## HNRNPM (Uncharacterized protein) in Cavia porcellus

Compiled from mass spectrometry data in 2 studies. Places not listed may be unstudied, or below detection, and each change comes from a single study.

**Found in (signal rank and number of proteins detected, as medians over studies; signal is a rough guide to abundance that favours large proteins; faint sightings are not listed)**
  retina | rank 25 of 6600 (1 study)
  choroid | rank 74 of 6700 (1 study)
  sclera | rank 100 of 6100 (1 study)
  cochlea | rank 200 of 1300 (1 study)